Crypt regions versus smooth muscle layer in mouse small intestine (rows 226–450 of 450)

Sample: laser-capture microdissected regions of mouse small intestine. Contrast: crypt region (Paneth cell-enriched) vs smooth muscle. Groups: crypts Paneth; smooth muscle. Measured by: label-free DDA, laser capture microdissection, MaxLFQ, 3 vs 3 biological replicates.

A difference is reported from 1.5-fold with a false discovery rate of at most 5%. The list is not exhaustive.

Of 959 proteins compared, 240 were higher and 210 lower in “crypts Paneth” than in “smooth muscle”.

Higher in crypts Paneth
gene_name	description	factor	q
Rab1a	Ras-related protein Rab-1A	3.5×	0.0005
Dad1	Dolichyl-diphosphooligosaccharide--protein glycosyltransferase subunit DAD1	3.4×	0.0008
Gfpt1	Glutamine--fructose-6-phosphate aminotransferase [isomerizing] 1	3.4×	0.003
Rps8	Small ribosomal subunit protein eS8	3.3×	0.0004
Ufl1	E3 UFM1-protein ligase 1	3.3×	0.003
Ssrp1	FACT complex subunit SSRP1	3.3×	0.007
Hsd17b12	Very-long-chain 3-oxoacyl-CoA reductase	3.3×	0.01
Rpl10a	Large ribosomal subunit protein uL1	3.3×	0.002
Sfpq	Splicing factor, proline- and glutamine-rich	3.2×	0.009
Rpn1	Dolichyl-diphosphooligosaccharide--protein glycosyltransferase subunit 1	3.2×	0.0005
Pcyox1l	Prenylcysteine oxidase 1-like	3.2×	0.004
Tmed2	Transmembrane emp24 domain-containing protein 2	3.2×	0.002
Kdelr1	ER lumen protein-retaining receptor 1	3.2×	0.03
Tomm22	Mitochondrial import receptor subunit TOM22 homolog	3.2×	0.003
Cdc42	Cell division control protein 42 homolog	3.1×	0.0004
Muc2	Mucin-2	3.1×	0.05
Nop56	Nucleolar protein 56	3.1×	0.003
Vars1	Valine--tRNA ligase	3.1×	0.006
Serbp1	SERPINE1 mRNA-binding protein 1	3.1×	0.001
Hdlbp	Vigilin	3.1×	0.0009
Lamp2	Lysosome-associated membrane glycoprotein 2	3.1×	0.0007
Slc44a1	Choline transporter-like protein 1	3×	0.02
Col6a5	Collagen alpha-5(VI) chain	3×	0.003
Gcn1	Stalled ribosome sensor GCN1	3×	0.009
Myh14	Myosin-14	3×	0.0009
Faf2	FAS-associated factor 2	3×	0.04
Dkc1	H/ACA ribonucleoprotein complex subunit DKC1	3×	0.007
Glg1	Golgi apparatus protein 1	2.9×	0.003
Tmed9	Transmembrane emp24 domain-containing protein 9	2.9×	0.01
Rpl17	Large ribosomal subunit protein uL22	2.9×	0.02
Rpl7a	Large ribosomal subunit protein eL8	2.9×	0.03
Sfxn1	Sideroflexin-1	2.9×	0.01
Slc3a2	Amino acid transporter heavy chain SLC3A2	2.9×	0.007
Rpl12	Large ribosomal subunit protein uL11	2.9×	0.0009
Rpl24	Large ribosomal subunit protein eL24	2.8×	0.04
Calr	Calreticulin	2.8×	0.03
Pdxdc1	Pyridoxal-dependent decarboxylase domain-containing protein 1	2.8×	0.01
Tmpo	Lamina-associated polypeptide 2, isoforms alpha/zeta	2.7×	0.002
Hnrnpf	Heterogeneous nuclear ribonucleoprotein F	2.7×	0.005
Itga6	Integrin alpha-6	2.7×	0.004
H4c1	Histone H4	2.7×	0.002
Stt3a	Dolichyl-diphosphooligosaccharide--protein glycosyltransferase subunit STT3A	2.6×	0.001
Abce1	ATP-binding cassette sub-family E member 1	2.6×	0.03
Banf1	Barrier-to-autointegration factor	2.6×	0.004
Lclat1	Lysocardiolipin acyltransferase 1	2.6×	0.009
Hspa5	Endoplasmic reticulum chaperone BiP	2.6×	0.0009
Ncstn	Nicastrin	2.5×	0.03
Anxa4	Annexin A4	2.5×	0.007
Atp1b1	Sodium/potassium-transporting ATPase subunit beta-1	2.5×	0.001
Acin1	Apoptotic chromatin condensation inducer in the nucleus	2.5×	0.005
Hacd3	Very-long-chain (3R)-3-hydroxyacyl-CoA dehydratase 3	2.5×	0.002
Eprs1	Bifunctional glutamate/proline--tRNA ligase	2.5×	0.002
Rab27a	Ras-related protein Rab-27A	2.5×	0.006
Gnb1	Guanine nucleotide-binding protein G(I)/G(S)/G(T) subunit beta-1	2.4×	0.02
Hyou1	Hypoxia up-regulated protein 1	2.4×	0.008
Scamp1	Secretory carrier-associated membrane protein 1	2.4×	0.004
Trim28	Transcription intermediary factor 1-beta	2.3×	0.002
Rpl15	Large ribosomal subunit protein eL15	2.3×	0.002
Jup	Junction plakoglobin	2.3×	0.02
Phb1	Prohibitin 1	2.3×	0.002
Ufsp2	Ufm1-specific protease 2	2.3×	0.01
Lgals2	Galectin-2	2.2×	0.005
Eef2	Elongation factor 2	2.2×	0.003
Hnrnph1	Heterogeneous nuclear ribonucleoprotein H	2.2×	0.007
Eif3l	Eukaryotic translation initiation factor 3 subunit L	2.2×	0.01
Cps1	Carbamoyl-phosphate synthase [ammonia], mitochondrial	2.2×	0.006
Snd1	Staphylococcal nuclease domain-containing protein 1	2.2×	0.01
Rab14	Ras-related protein Rab-14	2.2×	0.006
Copg1	Coatomer subunit gamma-1	2.2×	0.04
Ctnnb1	Catenin beta-1	2.2×	0.005
Myo1b	Unconventional myosin-Ib	2.1×	0.03
Ncl	Nucleolin	2.1×	0.003
Snrpa1	U2 small nuclear ribonucleoprotein A'	2.1×	0.03
Nucb1	Nucleobindin-1	2.1×	0.02
Hnrnpa2b1	Heterogeneous nuclear ribonucleoproteins A2/B1	2.1×	0.006
Ddx3x	ATP-dependent RNA helicase DDX3X	2.1×	0.004
Hnrnpc	Heterogeneous nuclear ribonucleoproteins C1/C2	2.1×	0.004
Erbin	Erbin	2.1×	0.04
Eppk1	Epiplakin	2.1×	0.02
Top2b	DNA topoisomerase 2-beta	2×	0.04
Uso1	General vesicular transport factor p115	2×	0.004
Tmem33	Transmembrane protein 33	2×	0.03
Safb	Scaffold attachment factor B1	2×	0.007
Eif3c	Eukaryotic translation initiation factor 3 subunit C	2×	0.007
Armc10	Armadillo repeat-containing protein 10	2×	0.04
Macroh2a1	Core histone macro-H2A.1	2×	0.002
Rpl13	Large ribosomal subunit protein eL13	2×	0.04
Snrnp200	U5 small nuclear ribonucleoprotein 200 kDa helicase	2×	0.005
Rps12	Small ribosomal subunit protein eS12	2×	0.05
Scarb2	Lysosome membrane protein 2	2×	0.02
Rars1	Arginine--tRNA ligase, cytoplasmic	1.9×	0.02
Mlec	Malectin	1.9×	0.009
Dsp	Desmoplakin	1.9×	0.02
Prpf8	Pre-mRNA-processing-splicing factor 8	1.9×	0.04
Preb	Guanine nucleotide-exchange factor SEC12	1.9×	0.03
Pdia6	Protein disulfide-isomerase A6	1.9×	0.02
Rps10	Small ribosomal subunit protein eS10	1.9×	0.04
Ppib	Peptidyl-prolyl cis-trans isomerase B	1.8×	0.01
Stt3b	Dolichyl-diphosphooligosaccharide--protein glycosyltransferase subunit STT3B	1.8×	0.02
Pdia3	Protein disulfide-isomerase A3	1.8×	0.01
Caprin1	Caprin-1	1.8×	0.05
Hnrnpm	Heterogeneous nuclear ribonucleoprotein M	1.8×	0.01
Phb2	Prohibitin-2	1.8×	0.005
Dhx9	ATP-dependent RNA helicase A	1.8×	0.02
Tm9sf3	Transmembrane 9 superfamily member 3	1.8×	0.01
Rab5c	Ras-related protein Rab-5C	1.8×	0.02
Dhrs7b	Dehydrogenase/reductase SDR family member 7B	1.7×	0.05
Acsl1	Long-chain-fatty-acid--CoA ligase 1	1.7×	0.02
Arf3	ADP-ribosylation factor 3	1.7×	0.01
Tpr	Nucleoprotein TPR	1.7×	0.05
Tuba4a	Tubulin alpha-4A chain	1.7×	0.02
Atp1a1	Sodium/potassium-transporting ATPase subunit alpha-1	1.7×	0.01
Lmnb2	Lamin-B2	1.7×	0.03
Rab11b	Ras-related protein Rab-11B	1.6×	0.05
Eif3a	Eukaryotic translation initiation factor 3 subunit A	1.6×	0.04
Hnrnpu	Heterogeneous nuclear ribonucleoprotein U	1.6×	0.03
Timm50	Mitochondrial import inner membrane translocase subunit TIM50	1.6×	0.03
Erlin2	Erlin-2	1.6×	0.03
Canx	Calnexin	1.6×	0.05
Krt19	Keratin, type I cytoskeletal 19	1.6×	0.03
Txn	Thioredoxin	1.6×	0.03
Rps16	Small ribosomal subunit protein uS9	1.6×	0.02
Rab2a	Ras-related protein Rab-2A	1.5×	0.03
Bgn	Biglycan	1.5×	0.02

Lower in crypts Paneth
symbol	protein_name	factor	q
Itga7	Integrin alpha-7	4.3×	0.01
Lamb2	Laminin subunit beta-2	4.3×	0.0007
Ehd1	EH domain-containing protein 1	4.2×	0.02
Ehd4	EH domain-containing protein 4	4.1×	0.002
Lama5	Laminin subunit alpha-5	4.1×	0.0004
Cap1	Adenylyl cyclase-associated protein 1	4.1×	0.007
Itih5	Inter-alpha-trypsin inhibitor heavy chain H5	4×	0.001
Rtn4	Reticulon-4	4×	0.0007
Ptgs1	Prostaglandin G/H synthase 1	4×	0.006
Col12a1	Collagen alpha-1(XII) chain	4×	0.0002
Mpc2	Mitochondrial pyruvate carrier 2	4×	0.02
Lmna	Prelamin-A/C	4×	0.03
Dstn	Destrin	3.9×	0.0007
Pdhb	Pyruvate dehydrogenase E1 component subunit beta, mitochondrial	3.8×	0.03
Itga1	Integrin alpha-1	3.8×	0.0004
Mrps30	Large ribosomal subunit protein mL65	3.8×	0.03
Ndufs2	NADH dehydrogenase [ubiquinone] iron-sulfur protein 2, mitochondrial	3.8×	0.02
Rras	Ras-related protein R-Ras	3.7×	0.0004
Cs	Citrate synthase, mitochondrial	3.7×	0.01
Sqor	Sulfide:quinone oxidoreductase, mitochondrial	3.7×	0.03
Ephx1	Epoxide hydrolase 1	3.6×	0.002
Lama4	Laminin subunit alpha-4	3.5×	0.002
Atp5pd	ATP synthase peripheral stalk subunit d, mitochondrial	3.5×	0.02
Got2	Aspartate aminotransferase, mitochondrial	3.5×	0.002
Dlat	Dihydrolipoyllysine-residue acetyltransferase component of pyruvate dehydrogenase complex, mitochondrial	3.5×	0.001
Tnc	Tenascin	3.5×	0.003
Sgcd	Delta-sarcoglycan	3.5×	0.005
Aoc3	Amine oxidase [copper-containing] 3	3.5×	0.003
Acaa2	3-ketoacyl-CoA thiolase, mitochondrial	3.3×	0.001
Cds2	Phosphatidate cytidylyltransferase 2	3.3×	0.004
Eef1b	Elongation factor 1-beta	3.2×	0.005
Plec	Plectin	3.2×	0.0005
Inpp5a	Inositol polyphosphate-5-phosphatase A	3.1×	0.04
Anxa6	Annexin A6	3.1×	0.002
Atp5f1b	ATP synthase F(1) complex catalytic subunit beta, mitochondrial	3.1×	0.001
Septin2	Septin-2	3.1×	0.01
Mdh2	Malate dehydrogenase, mitochondrial	3×	0.01
Cct2	T-complex protein 1 subunit beta	3×	0.005
Itga3	Integrin alpha-3	2.9×	0.02
Krt20	Keratin, type I cytoskeletal 20	2.9×	0.02
Ldb3	LIM domain-binding protein 3	2.9×	0.03
Arhgap1	Rho GTPase-activating protein 1	2.9×	0.005
Cd81	CD81 antigen	2.9×	0.02
Ogdh	2-oxoglutarate dehydrogenase complex component E1	2.9×	0.002
Uqcrc1	Cytochrome b-c1 complex subunit 1, mitochondrial	2.8×	0.003
Atp5po	ATP synthase peripheral stalk subunit OSCP, mitochondrial	2.8×	0.005
Itgav	Integrin alpha-V	2.8×	0.01
Lonp1	Lon protease homolog, mitochondrial	2.8×	0.01
Myadm	Myeloid-associated differentiation marker	2.8×	0.004
Gnas	Guanine nucleotide-binding protein G(s) subunit alpha isoforms short	2.8×	0.006
Lamc1	Laminin subunit gamma-1	2.8×	0.0009
Sdhb	Succinate dehydrogenase [ubiquinone] iron-sulfur subunit, mitochondrial	2.7×	0.002
Gapdh	Glyceraldehyde-3-phosphate dehydrogenase	2.7×	0.01
Vwa5a	von Willebrand factor A domain-containing protein 5A	2.7×	0.001
Flot1	Flotillin-1	2.6×	0.01
Itgb1	Integrin beta-1	2.6×	0.002
Hadhb	Trifunctional enzyme subunit beta, mitochondrial	2.6×	0.02
Hspg2	Basement membrane-specific heparan sulfate proteoglycan core protein	2.6×	0.0008
Emilin1	EMILIN-1	2.6×	0.002
Hadha	Trifunctional enzyme subunit alpha, mitochondrial	2.6×	0.0006
Nid1	Nidogen-1	2.6×	0.003
Atp5f1a	ATP synthase F(1) complex subunit alpha, mitochondrial	2.5×	0.001
Vim	Vimentin	2.5×	0.002
Slc25a12	Electrogenic aspartate/glutamate antiporter SLC25A12, mitochondrial	2.4×	0.006
Tubb3	Tubulin beta-3 chain	2.4×	0.04
Snx2	Sorting nexin-2	2.4×	0.03
Actb	Actin, cytoplasmic 1	2.4×	0.005
Cand1	Cullin-associated NEDD8-dissociated protein 1	2.4×	0.001
Cavin2	Caveolae-associated protein 2	2.4×	0.002
Aldh2	Aldehyde dehydrogenase, mitochondrial	2.4×	0.01
Gsdma	Gasdermin-A	2.3×	0.003
Nid2	Nidogen-2	2.3×	0.02
Serpinh1	Serpin H1	2.3×	0.01
Emd	Emerin	2.3×	0.02
Gna11	Guanine nucleotide-binding protein subunit alpha-11	2.3×	0.004
Camk2d	Calcium/calmodulin-dependent protein kinase type II subunit delta	2.2×	0.01
Ndufs3	NADH dehydrogenase [ubiquinone] iron-sulfur protein 3, mitochondrial	2.2×	0.007
Pkm	Pyruvate kinase PKM	2.2×	0.02
Itpr1	Inositol 1,4,5-trisphosphate-gated calcium channel ITPR1	2.1×	0.05
Nt5e	5'-nucleotidase	2.1×	0.02
Atp2a2	Sarcoplasmic/endoplasmic reticulum calcium ATPase 2	2.1×	0.002
Atp5f1c	ATP synthase F(1) complex subunit gamma, mitochondrial	2.1×	0.003
Capza2	F-actin-capping protein subunit alpha-2	2.1×	0.01
Coro1c	Coronin-1C	2.1×	0.01
Wdr1	WD repeat-containing protein 1	2×	0.04
Myo1c	Unconventional myosin-Ic	2×	0.006
Vdac1	Non-selective voltage-gated ion channel VDAC1	2×	0.006
Sfxn3	Sideroflexin-3	2×	0.009
Dlst	Dihydrolipoyllysine-residue succinyltransferase component of 2-oxoglutarate dehydrogenase complex, mitochondrial	2×	0.01
Parva	Alpha-parvin	2×	0.03
Rab5b	Ras-related protein Rab-5B	1.9×	0.04
Idh3a	Isocitrate dehydrogenase [NAD] subunit alpha, mitochondrial	1.9×	0.04
Esyt1	Extended synaptotagmin-1	1.9×	0.05
Ndufa13	NADH dehydrogenase [ubiquinone] 1 alpha subcomplex subunit 13	1.8×	0.03
Atp5pf	ATP synthase peripheral stalk subunit F6, mitochondrial	1.8×	0.01
Bdh1	D-beta-hydroxybutyrate dehydrogenase, mitochondrial	1.8×	0.01
Akap12	A-kinase anchor protein 12	1.8×	0.01
C1qbp	Complement component 1 Q subcomponent-binding protein, mitochondrial	1.7×	0.02
Eef1a1	Elongation factor 1-alpha 1	1.7×	0.03
Vdac2	Non-selective voltage-gated ion channel VDAC2	1.7×	0.02
Uqcrfs1	Cytochrome b-c1 complex subunit Rieske, mitochondrial	1.6×	0.02